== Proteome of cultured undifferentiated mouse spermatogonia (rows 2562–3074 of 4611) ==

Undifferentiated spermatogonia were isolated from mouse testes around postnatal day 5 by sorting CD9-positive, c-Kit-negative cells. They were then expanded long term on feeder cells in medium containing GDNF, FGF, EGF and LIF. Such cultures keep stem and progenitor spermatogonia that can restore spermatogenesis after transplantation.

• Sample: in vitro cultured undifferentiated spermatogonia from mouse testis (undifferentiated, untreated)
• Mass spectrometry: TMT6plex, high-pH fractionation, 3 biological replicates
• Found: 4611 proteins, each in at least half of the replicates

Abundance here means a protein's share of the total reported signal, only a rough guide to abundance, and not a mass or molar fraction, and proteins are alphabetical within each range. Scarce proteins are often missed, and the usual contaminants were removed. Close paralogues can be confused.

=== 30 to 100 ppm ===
Angio-associated migratory cell protein (Aamp); ATP-binding cassette sub-family D member 3 (Abcd3); Palmitoyl-protein thioesterase ABHD10, mitochondrial (Abhd10); Abl interactor 1 (Abi1); Alpha-centractin (Actr1a); Acylphosphatase-1 (Acyp1); Disintegrin and metalloproteinase domain-containing protein 10 (Adam10); Double-stranded RNA-specific adenosine deaminase (Adar); Adenosine kinase (Adk); 2-aminoethanethiol dioxygenase (Ado); Arf-GAP with GTPase, ANK repeat and PH domain-containing protein 1 (Agap1); 1-acyl-sn-glycerol-3-phosphate acyltransferase alpha (Agpat1); Aldehyde dehydrogenase family 3 member A2 (Aldh3a2); Alpha-methylacyl-CoA racemase (Amacr); AMMECR1-like protein (Ammecr1l/Ammecr1); Protein angel homolog 2 (Angel2); Ankyrin repeat and LEM domain-containing protein 2 (Ankle2); Annexin A1 (Anxa1); Annexin A6 (Anxa6); AP1AR (Ap1ar); AP-3 complex subunit delta-1 (Ap3d1); AP-3 complex subunit mu-1 (Ap3m1); MICOS complex subunit Mic27 (Apool); Adenine phosphoribosyltransferase (Aprt).
ADP-ribosylation factor GTPase-activating protein 3 (Arfgap3); ADP-ribosylation factor-related protein 1 (Arfrp1); Rho GTPase-activating protein 17 (Arhgap17); Damage-control phosphatase ARMT1 (Armt1); Adipocyte-related X-chromosome expressed sequence 2 (Arxes2/Arxes1); Ubiquitin-like protein ATG12 (Atg12); Atlastin-3 (Atl3); Copper transport protein ATOX1 (Atox1); ATP synthase F(0) complex subunit g, mitochondrial (Atp5mg); ATP synthase mitochondrial F1 complex assembly factor 1 (Atpaf1); Serine/threonine-protein kinase ATR (Atr); BPTF-associated chromatin complex component 1 (Bacc1); BAR/IMD domain-containing adapter protein 2 (Baiap2); 2-oxoisovalerate dehydrogenase subunit alpha, mitochondrial (Bckdha); Beclin-1 (Becn1); Bridge-like lipid transfer protein family member 2 (Bltp2); BolA-like protein 1 (Bola1); Fanconi anemia group J protein homolog (Brip1); Basigin (Bsg); Transcription factor BTF3 homolog 4 (Btf3l4); BUD13 homolog (Bud13); Calcium-binding protein 39 (Cab39); Calcium-binding and coiled-coil domain-containing protein 1 (Calcoco1); F-actin-capping protein subunit alpha-1 (Capza1).
F-actin-capping protein subunit alpha-2 (Capza2); Coiled-coil and C2 domain-containing protein 1B (Cc2d1b); Coiled-coil domain-containing protein 22 (Ccdc22); Coiled-coil domain-containing protein 25 (Ccdc25); PAT complex subunit CCDC47 (Ccdc47); Coiled-coil domain-containing protein 9 (Ccdc9); Coiled-coil domain-containing protein 92 (Ccdc92); Cyclin-K (Ccnk); Anaphase-promoting complex subunit CDC26 (Cdc26); Cell division control protein 45 homolog (Cdc45); Cyclin-dependent kinase 7 (Cdk7); Phosphatidate cytidylyltransferase 2 (Cds2); Centromere protein O (Cenpo); Centrosomal protein of 170 kDa (Cep170); Cilia- and flagella-associated protein 20 (Cfap20); Cilia- and flagella-associated protein 36 (Cfap36); CGG triplet repeat-binding protein 1 (Cggbp1); Chromatin assembly factor 1 subunit B (Chaf1b); Charged multivesicular body protein 1a (Chmp1a); CDGSH iron-sulfur domain-containing protein 2 (Cisd2); CAP-Gly domain-containing linker protein 2 (Clip2); Putative lipid scramblase CLPTM1 (Clptm1); Protein CMSS1 (Cmss1); Bifunctional coenzyme A synthase (Coasy).
Coilin (Coil); Cytochrome c oxidase subunit 7A2-like, mitochondrial (Cox7a2l); Oxygen-dependent coproporphyrinogen-III oxidase, mitochondrial (Cpox); Adapter molecule crk (Crk); Crystallin beta-gamma domain containing 1 (Crybg1); L antigen family member 3 (Ctag2l1); CTD small phosphatase-like protein 2 (Ctdspl2); Cullin-4A (Cul4a); Cytochrome b5 (Cyb5a); Cytochrome c, testis-specific (Cyct); Death domain-associated protein 6 (Daxx); Deoxycytidine kinase (Dck); Dynactin subunit 3 (Dctn3); 2,4-dienoyl-CoA reductase [(3E)-enoyl-CoA-producing], mitochondrial (Decr1); Decreased expression in renal and prostate cancer protein (Derpc); Dihydroorotate dehydrogenase (quinone), mitochondrial (Dhodh); DEAH (Asp-Glu-Ala-His) box polypeptide 37 (Dhx37); Protein diaphanous homolog 1 (Diaph1); DIS3-like exonuclease 2 (Dis3l2); Disks large homolog 1 (Dlg1); DnaJ homolog subfamily B member 11 (Dnajb11); DnaJ homolog subfamily B member 6 (Dnajb6); DnaJ homolog subfamily C member 1 (Dnajc1); Dedicator of cytokinesis protein 11 (Dock11).
Dedicator of cytokinesis protein 6 (Dock6); Protein Dr1 (Dr1); Ribonuclease 3 (Drosha); Thymidylate kinase (Dtymk); Dymeclin (Dym); Dynein light chain 1, cytoplasmic (Dynll1); Dynein light chain roadblock-type 1 (Dynlrb1); Nondiscriminating glutamyl-tRNA synthetase EARS2, mitochondrial (Ears2); Endothelin-converting enzyme 1 (Ece1); Enoyl-CoA hydratase, mitochondrial (Echs1); Enoyl-CoA delta isomerase 1, mitochondrial (Eci1); Evolutionarily conserved signaling intermediate in Toll pathway, mitochondrial (Ecsit); Eukaryotic translation elongation factor 1 epsilon-1 (Eef1e1); EH domain-containing protein 4 (Ehd4); eIF-2-alpha kinase GCN2 (Eif2ak4); Eukaryotic translation initiation factor 4E type 2 (Eif4e2); Eukaryotic translation initiation factor 4E-binding protein 1 (Eif4ebp1); Eukaryotic translation initiation factor 4E transporter (Eif4enif1); Eukaryotic translation initiation factor 4 gamma 3 (Eif4g3); ER membrane protein complex subunit 1 (Emc1); Transcription and mRNA export factor ENY2 (Eny2); Band 4.1-like protein 1 (Epb41l1); GTPase Era, mitochondrial (Eral1); Erlin-1 (Erlin1).
N-acetyltransferase ESCO2 (Esco2); Splicing factor ESS-2 homolog (Ess2); Persulfide dioxygenase ETHE1, mitochondrial (Ethe1); Exonuclease 3'-5' domain-containing protein 2 (Exd2); Exocyst complex component 1 (Exoc1); Exocyst complex component 3 (Exoc3); Exosome complex exonuclease RRP42 (Exosc7); Histone-lysine N-methyltransferase EZH2 (Ezh2); EZH inhibitory protein (Ezhip); Fatty acid-binding protein 5 (Fabp5); Protein FAM107B (Fam107b); Protein FAM114A2 (Fam114a2); Protein FAM171A2 (Fam171a2); Protein FAM221A (Fam221a); Protein FAM76A (Fam76a); Protein FAM83D (Fam83d); FAST kinase domain-containing protein 5, mitochondrial (Fastkd5); F-box/LRR-repeat protein 12 (Fbxl12); F-box only protein 30 (Fbxo30); F-box/WD repeat-containing protein 11 (Fbxw11); F-BAR and double SH3 domains protein 1 (Fchsd1); L-fucose kinase (Fcsk); Ferrochelatase, mitochondrial (Fech); Peptidyl-prolyl cis-trans isomerase FKBP9 (Fkbp9).
Filamin-C (Flnc); Flotillin-1 (Flot1); Flotillin-2 (Flot2); Ketosamine-3-kinase (Fn3krp); Focadhesin (Focad); Forkhead box protein K1 (Foxk1); Folylpolyglutamate synthase, mitochondrial (Fpgs); FSD1-like protein (Fsd1l); GAS2-like protein 1 (Gas2l1); Glycine cleavage system H protein, mitochondrial (Gcsh); Rab GDP dissociation inhibitor alpha (Gdi1); Lysophospholipase D GDPD1 (Gdpd1); GRB10-interacting GYF protein 2 (Gigyf2); Alpha-galactosidase A (Gla); mRNA export factor GLE1 (Gle1); Transcriptional activator GLI3 (Gli3); Glomulin (Glmn); Glutaredoxin-related protein 5, mitochondrial (Glrx5); Gm8334; Glucocorticoid modulatory element-binding protein 1 (Gmeb1); Guanine nucleotide-binding protein subunit alpha-11 (Gna11/Gna14); Guanine nucleotide-binding protein subunit alpha-13 (Gna13); Guanine nucleotide-binding protein-like 3-like protein (Gnl3l); Golgin subfamily A member 4 (Golga4).
RAB6-interacting golgin (Gorab); G patch domain-containing protein 8 (Gpatch8); Gephyrin (Gphn); Beta-adrenergic receptor kinase 1 (Grk2); Glycogen synthase kinase-3 beta (Gsk3b); General transcription factor IIH subunit 3 (Gtf2h3); Beta-glucuronidase (Gusb); Glycogen [starch] synthase, muscle (Gys1); H-2 class I histocompatibility antigen, D-D alpha chain (H2-D1); Histone H3.3 (H3-3a/H3-5); HBS1-like protein (Hbs1l); Histone deacetylase 7 (Hdac7); Hepatoma-derived growth factor-related protein 3 (Hdgfl3); Haloacid dehalogenase-like hydrolase domain-containing protein 2 (Hdhd2); HECT-type E3 ubiquitin transferase (Herc1); Adenosine 5'-monophosphoramidase HINT1 (Hint1); HIRA-interacting protein 3 (Hirip3); Holliday junction recognition protein (Hjurp); Homer protein homolog 3 (Homer3); Iron-sulfur cluster assembly factor IBA57, mitochondrial (Iba57); Intraflagellar transport protein 140 homolog (Ift140); Insulin-like growth factor 2 mRNA-binding protein 2 (Igf2bp2); Inosine-5'-monophosphate dehydrogenase 1 (Impdh1); Phosphatidylinositide phosphatase SAC2 (Inpp5f).
Integrator complex subunit 10 (Ints10); Integrator complex subunit 11 (Ints11); Integrator complex subunit 12 (Ints12); Integrator complex subunit 13 (IntS13); Integrator complex subunit 3 (Ints3); Integrator complex subunit 4 (Ints4); Importin-11 (Ipo11); Interferon regulatory factor 2-binding protein 2 (Irf2bp2); Iron-sulfur cluster assembly 1 homolog, mitochondrial (Isca1); Junction plakoglobin (Jup); Histone acetyltransferase KAT2A (Kat2a); Histone acetyltransferase KAT6A (Kat6a); Lysine-specific demethylase 2B (Kdm2b); KH homology domain-containing protein 4 (Khdc4); Kinesin-like protein KIF18B (Kif18b); Kinesin light chain 1 (Klc1); Kelch domain-containing protein 3 (Klhdc3); Kelch domain-containing protein 4 (Klhdc4); Ragulator complex protein LAMTOR1 (Lamtor1); LanC-like protein 2 (Lancl2); LIM and senescent cell antigen-like-containing domain protein 1 (Lims1); Lethal(2) giant larvae protein homolog 1 (Llgl1); Vesicular integral-membrane protein VIP36 (Lman2); DISP complex protein LRCH3 (Lrch3).
Protein LTV1 homolog (Ltv1); Leucine zipper protein 1 (Luzp1); MAGE family member B11 (Mageb11); MAGE family member B1 (Mageb2); Membrane-associated guanylate kinase, WW and PDZ domain-containing protein 3 (Magi3); Dual specificity mitogen-activated protein kinase kinase 2 (Map2k2); MAP kinase-activated protein kinase 2 (Mapkapk2); Methionine adenosyltransferase 2 subunit beta (Mat2b); Malonyl-CoA-acyl carrier protein transacylase, mitochondrial (Mcat); Methylcrotonoyl-CoA carboxylase subunit alpha, mitochondrial (Mccc1); Germinal-center associated nuclear protein (Mcm3ap); DNA helicase MCM8 (Mcm8); Mapk-regulated corepressor-interacting protein 1 (Mcrip1); Mediator of DNA damage checkpoint protein 1 (Mdc1); Chromatin modification-related protein MEAF6 (Meaf6); Enoyl-[acyl-carrier-protein] reductase, mitochondrial (Mecr); Mediator of RNA polymerase II transcription subunit 13-like (Med13l); Mediator of RNA polymerase II transcription subunit 16 (Med16); RNA-binding protein MEX3D (Mex3d); Microfibrillar-associated protein 1B (Mfap1b/Mfap1a); Mitochondrial fission factor (Mff); MAX gene-associated protein (Mga); [F-actin]-monooxygenase MICAL3 (Mical3); Mesoderm induction early response protein 1 (Mier1).
Mitochondrial intermediate peptidase (Mipep); E3 ubiquitin-protein ligase makorin-2 (Mkrn2); DNA mismatch repair protein Mlh1 (Mlh1); MOB kinase activator 1A (Mob1a/Mob1b); Adenylyltransferase and sulfurtransferase MOCS3 (Mocs3); Protein MON2 homolog (Mon2); Mortality factor 4-like protein 1 (Morf4l1); DNA-3-methyladenine glycosylase (Mpg); Myosin phosphatase Rho-interacting protein (Mprip); Large ribosomal subunit protein uL16m (Mrpl16); Large ribosomal subunit protein uL2m (Mrpl2); Large ribosomal subunit protein bL20m (Mrpl20); Large ribosomal subunit protein bL21m (Mrpl21); Large ribosomal subunit protein uL23m (Mrpl23); Large ribosomal subunit protein mL45 (Mrpl45); Large ribosomal subunit protein mL53 (Mrpl53); Large ribosomal subunit protein mL54 (Mrpl54); Small ribosomal subunit protein uS15m (Mrps15); Small ribosomal subunit protein mS33 (Mrps33); Small ribosomal subunit protein mS35 (Mrps35); Myb/SANT-like DNA-binding domain-containing protein 2 (Msantd2); ATP synthase F(0) complex subunit 8 (Mtatp8); Phosphatidylinositol-3,5-bisphosphate 3-phosphatase MTMR2 (Mtmr2); Mitochondrial nucleoid-associated protein 1 (Mtnap1).
N-alpha-acetyltransferase 25, NatB auxiliary subunit (Naa25); N-alpha-acetyltransferase 30 (Naa30); NGFI-A-binding protein 2 (Nab2); NEDD8-activating enzyme E1 regulatory subunit (Nae1); Nibrin (Nbn); Condensin-2 complex subunit D3 (Ncapd3); Neutral cholesterol ester hydrolase 1 (Nceh1); NADH dehydrogenase [ubiquinone] 1 alpha subcomplex subunit 8 (Ndufa8); NADH dehydrogenase [ubiquinone] iron-sulfur protein 6, mitochondrial (Ndufs6); NADH dehydrogenase [ubiquinone] flavoprotein 3, mitochondrial (Ndufv3); Neurofilament medium polypeptide (Nefm); Serine/threonine-protein kinase Nek1 (Nek1); Nestin (Nes); H/ACA ribonucleoprotein complex subunit 2 (Nhp2); Protein NipSnap homolog 1 (Nipsnap1); NF-kappa-B inhibitor-interacting Ras-like protein 1 (Nkiras1); NmrA-like family domain-containing protein 1 (Nmral1); Nucleolar complex protein 4 homolog (Noc4l); Protein NPAT (Npat); Nucleoplasmin-3 (Npm3); Sterol-4-alpha-carboxylate 3-dehydrogenase, decarboxylating (Nsdhl); Cytosolic Fe-S cluster assembly factor NUBP2 (Nubp2); Nucleobindin-2 (Nucb2); NudC domain-containing protein 2 (Nudcd2).
Uridine diphosphate glucose pyrophosphatase NUDT14 (Nudt14); Diphosphoinositol polyphosphate phosphohydrolase 1 (Nudt3); Diphosphoinositol polyphosphate phosphohydrolase 2 (Nudt4); Nucleolar and spindle-associated protein 1 (Nusap1); OCIA domain-containing protein 1 (Ociad1); Optineurin (Optn); Oxysterol-binding protein-related protein 1 (Osbpl1a); tRNA N6-adenosine threonylcarbamoyltransferase (Osgep); OTU domain-containing protein 6A (Otud6a); Esterase OVCA2 (Ovca2); Succinyl-CoA:3-ketoacid coenzyme A transferase 1, mitochondrial (Oxct1); Platelet-activating factor acetylhydrolase IB subunit alpha2 (Pafah1b2); Polyadenylate-binding protein-interacting protein 2 (Paip2/Paip2b); Serine/threonine-protein kinase PAK 4 (Pak4); Pantothenate kinase 2, mitochondrial (Pank2); Peroxisomal N(1)-acetyl-spermine/spermidine oxidase (Paox); POZ (BTB) and AT hook-containing zinc finger 1 (Patz1); Pterin-4-alpha-carbinolamine dehydratase 2 (Pcbd2); Polycomb group RING finger protein 5 (Pcgf5); [Pyruvate dehydrogenase (acetyl-transferring)] kinase isozyme 1, mitochondrial (Pdk1); Peroxisomal trans-2-enoyl-CoA reductase (Pecr); Peroxisome assembly protein 26 (Pex26); GPI inositol-deacylase (Pgap1); Membrane-associated progesterone receptor component 2 (Pgrmc2).
Phosphatase and actin regulator 4 (Phactr4); PHD finger protein 14 (Phf14); PHD finger protein 3 (Phf3); Phosphatidylinositol-binding clathrin assembly protein (Picalm); PRKCA-binding protein (Pick1); GPI-anchor transamidase component PIGS (Pigs); PIH1 domain-containing protein 1 (Pih1d1); Phosphatidylserine decarboxylase proenzyme, mitochondrial (Pisd); Putative phospholipase B-like 2 (Plbd2); 1-phosphatidylinositol 4,5-bisphosphate phosphodiesterase delta-1 (Plcd1); Pleckstrin homology domain containing, family G (with RhoGef domain) member 4 (Plekhg4); Serine/threonine-protein kinase PLK1 (Plk1); Procollagen-lysine,2-oxoglutarate 5-dioxygenase 1 (Plod1); Plastin-1 (Pls1); Mismatch repair endonuclease PMS2 (Pms2); DNA polymerase delta subunit 2 (Pold2); Polymerase delta-interacting protein 2 (Poldip2); DNA polymerase subunit gamma-1 (Polg); DNA-directed RNA polymerase I subunit RPA49 (Polr1e); DNA-directed RNA polymerase I subunit RPA34 (Polr1g); DNA-directed RNA polymerases I, II, and III subunit RPABC1 (Polr2e); DNA-directed RNA polymerase III subunit RPC6 (Polr3f); Inorganic pyrophosphatase 2, mitochondrial (Ppa2); Peptidyl-prolyl cis-trans isomerase C (Ppic).
RelA-associated inhibitor (Ppp1r13l); Phostensin (Ppp1r18); PRAME like 3B (Pramel3c); Guanine nucleotide-exchange factor SEC12 (Preb); DNA primase large subunit (Prim2); Protein arginine N-methyltransferase 3 (Prmt3); Protein arginine N-methyltransferase 6 (Prmt6); Prolyl-tRNA synthetase associated domain-containing protein 1 (Prorsd1); Proteasome assembly chaperone 1 (Psmg1); Pumilio homolog 1 (Pum1); Partner of Y14 and mago (Pym1); Splicing factor C9orf78 homolog (Q3TQI7); UPF0488 protein C8orf33 homolog (Q3U6N9); KH domain-containing RNA-binding protein QKI (Qki); Queuosine 5'-phosphate N-glycosylase/hydrolase (QNG1); Ras-related protein Rab-21 (Rab21); Ras-related protein Rab-5B (Rab5b); Ras-related protein Rab-9A (Rab9a); Rab GTPase-activating protein 1-like (Rabgap1l); Rab5 GDP/GTP exchange factor (Rabgef1); Probable RNA-binding protein 19 (Rbm19); RNA-binding protein 26 (Rbm26); RNA-binding protein 3 (Rbm3); RNA-binding protein 33 (Rbm33).
RNA-binding protein 34 (Rbm34); RNA-binding protein 42 (Rbm42); Retinol dehydrogenase 14 (Rdh14); RE1-silencing transcription factor (Rest); MHC class II regulatory factor RFX1 (Rfx1); 2-iminobutanoate/2-iminopropanoate deaminase (Rida); RILP-like protein 1 (Rilpl1); Regulator of MON1-CCZ1 complex (Rmc1); Ribonuclease H2 subunit A (Rnaseh2a); Ribonuclease H2 subunit C (Rnaseh2c); Ribonuclease T2-B (Rnaset2b/Rnaset2a); E3 ubiquitin-protein ligase RNF216 (Rnf216); E3 ubiquitin-protein ligase RNF25 (Rnf25); RNA polymerase II-associated protein 1 (Rpap1); Ribosome production factor 1 (Rpf1); Large ribosomal subunit protein P1 (Rplp1); Ribonuclease P protein subunit p25-like protein (Rpp25l); Ribonuclease P protein subunit p30 (Rpp30); Regulation of nuclear pre-mRNA domain-containing protein 1B (Rprd1b); Arginine/serine-rich coiled-coil protein 2 (Rsrc2); RWD domain-containing protein 1 (Rwdd1); Sterile alpha motif domain-containing protein 1 (Samd1); Protein Smaug homolog 2 (Samd4b); Stromal cell-derived factor 2 (Sdf2).
Protein transport protein Sec61 subunit alpha isoform 1 (Sec61a1/Sec61a2); 14-3-3 protein sigma (Sfn); Shugoshin 2A (Sgo2a); Superkiller complex protein 2 (Skic2); Superkiller complex protein 3 (Skic3); Histone RNA hairpin-binding protein (Slbp); Solute carrier family 12 member 4 (Slc12a4); Mitochondrial dicarboxylate carrier (Slc25a10); Solute carrier family 2, facilitated glucose transporter member 1 (Slc2a1); SWI/SNF-related matrix-associated actin-dependent regulator of chromatin subfamily A containing DEAD/H box 1 (Smarcad1); Survival motor neuron protein (Smn1); Protein-lysine N-trimethyltransferase SMYD5 (Smyd5); U2 small nuclear ribonucleoprotein B'' (Snrpb2); Sorting nexin-5 (Snx5); Sterol O-acyltransferase 1 (Soat1); Spermatogenesis- and oogenesis-specific basic helix-loop-helix-containing protein 2 (Sohlh2); Protein SON (Son); Sorbitol dehydrogenase (Sord); Kinetochore protein Spc24 (Spc24); Protein Spindly (Spdl1); Spindlin-1 (Spin1); Serine palmitoyltransferase 2 (Sptlc2); Sterol regulatory element-binding protein 2 (Srebf2); Translocon-associated protein subunit gamma (Ssr3).
RNA polymerase II subunit A C-terminal domain phosphatase SSU72 (Ssu72); Afadin- and alpha-actinin-binding protein (Ssx2ip); Signal transducer and activator of transcription 1 (Stat1); Serine/threonine-protein kinase 11-interacting protein (Stk11ip); Serine/threonine-protein kinase 38-like (Stk38l); STE20/SPS1-related proline-alanine-rich protein kinase (Stk39); Dolichyl-diphosphooligosaccharide--protein glycosyltransferase subunit STT3A (Stt3a); Syntaxin-12 (Stx12); Syntaxin-6 (Stx6); Syntaxin-7 (Stx7); Syntaxin-binding protein 3 (Stxbp3); Sin3 histone deacetylase corepressor complex component SDS3 (Suds3); Small ubiquitin-related modifier 1 (Sumo1); Synaptonemal complex protein 3 (Sycp3); Transcription initiation factor TFIID subunit 1 (Taf1); TAF6-like RNA polymerase II p300/CBP-associated factor-associated factor 65 kDa subunit 6L (Taf6l); Tapasin (Tapbp); RISC-loading complex subunit TARBP2 (Tarbp2); Deoxyribonuclease TATDN1 (Tatdn1); TBC1 domain family member 1 (Tbc1d1); TBC1 domain family member 13 (Tbc1d13); TBC1 domain family member 31 (Tbc1d31); TATA-box-binding protein (Tbp/Tbpl2); FAST kinase domain-containing protein 4 (Tbrg4).
ATP-dependent RNA helicase TDRD9 (Tdrd9); Terminal nucleotidyltransferase 4B (Tent4b); Testis-expressed protein 101 (Tex101); Testis expressed 13B (Tex13b); Testis-expressed protein 19.1 (Tex19.1); Trans-Golgi network integral membrane protein 2 (Tgoln2); Threonine synthase-like 1 (Thnsl1); Treslin (Ticrr); Protein timeless homolog (Timeless); Mitochondrial import inner membrane translocase subunit Tim13 (Timm13); Mitochondrial import inner membrane translocase subunit Tim23 (Timm23); Transmembrane emp24 domain-containing protein 4 (Tmed4); Transmembrane emp24 domain-containing protein 7 (Tmed7); Protein O-mannosyl-transferase TMTC3 (Tmtc3); Transmembrane and ubiquitin-like domain-containing protein 1 (Tmub1); Thioredoxin-related transmembrane protein 4 (Tmx4); Troponin I, fast skeletal muscle (Tnni2); DNA topoisomerase 3-alpha (Top3a); Torsin-1A (Tor1a); Trafficking protein particle complex subunit 12 (Trappc12); E3 ubiquitin-protein ligase TRIM32 (Trim32); Thyroid hormone receptor interactor 11 (Trip11); tRNA methyltransferase 10 homolog A (Trmt10a); tRNA (guanine(10)-N(2))-methyltransferase TRMT11 (Trmt11).
tRNA (adenine(58)-N(1))-methyltransferase non-catalytic subunit TRM6 (Trmt6); Elongation factor Ts, mitochondrial (Tsfm); Testis-specific Y-encoded-like protein 1 (Tspyl1); U5 small nuclear ribonucleoprotein TSSC4 (Tssc4); Tetratricopeptide repeat domain 13 (Ttc13); Tetratricopeptide repeat protein 19, mitochondrial (Ttc19); Tetratricopeptide repeat protein 33 (Ttc33); Tetratricopeptide repeat protein 9C (Ttc9c); Transcription termination factor 1 (Ttf1); Transcription termination factor 2 (Ttf2); Gamma-tubulin complex component 2 (Tubgcp2); Terminal uridylyltransferase 4 (Tut4); UDP-N-acetylhexosamine pyrophosphorylase (Uap1); Ubiquitin-conjugating enzyme E2 E1 (Ube2e1); Ubiquitin-conjugating enzyme E2 Z (Ube2z); UBX domain-containing protein 4 (Ubxn4); UBX domain-containing protein 6 (Ubxn6); Protein unc-45 homolog A (Unc45a); RING finger protein unkempt homolog (Unk); Ubiquinol-cytochrome c reductase complex assembly factor 2 (Uqcc2); Ubiquitin carboxyl-terminal hydrolase 16 (Usp16); Ubiquitin carboxyl-terminal hydrolase 22 (Usp22); Ubiquitin carboxyl-terminal hydrolase 34 (Usp34); Ubiquitin carboxyl-terminal hydrolase 36 (Usp36).
UDP-glucuronic acid decarboxylase 1 (Uxs1); Vesicle-associated membrane protein 3 (Vamp3/Vamp2); Vesicle-associated membrane protein 4 (Vamp4); Spermatogenesis-defective protein 39 homolog (Vipas39); Vitamin K epoxide reductase complex subunit 1-like protein 1 (Vkorc1l1); Vacuolar protein sorting 13D (Vps13d); Vacuolar protein sorting-associated protein 26B (Vps26b); Vacuolar protein sorting-associated protein 33A (Vps33a); Vacuolar protein sorting-associated protein 45 (Vps45); Vacuolar protein sorting-associated protein 4B (Vps4b); Vacuolar protein sorting-associated protein 51 homolog (Vps51); Vacuolar protein sorting-associated protein VTA1 homolog (Vta1); von Willebrand factor A domain-containing protein 8 (Vwa8); WASH complex subunit 4 (Washc4); WD repeat-containing protein 70 (Wdr70); DNA repair protein complementing XP-C cells homolog (Xpc); Xaa-Pro aminopeptidase 3 (Xpnpep3); Transcriptional repressor protein YY1 (Yy1); Zinc finger and BTB domain containing 16 (Zbtb16); Protein archease (Zbtb8os); Zinc finger protein 997 (Zfp997); Zinc finger FYVE domain-containing protein 1 (Zfyve1); Zinc finger matrin-type protein 2 (Zmat2); Zinc finger, MYM domain containing 1 (Zmym1).
Zinc finger MYM-type protein 2 (Zmym2); Zinc finger MYM-type protein 4 (Zmym4); Zinc finger protein 428 (Znf428); Zinc finger protein 593 (Znf593); Zinc finger protein 655 (Znf655); Zinc finger protein 76 (Znf76); NFX1-type zinc finger-containing protein 1 (Znfx1); Box C/D snoRNA protein 1 (Znhit6); Zinc finger ZZ-type and EF-hand domain-containing protein 1 (Zzef1).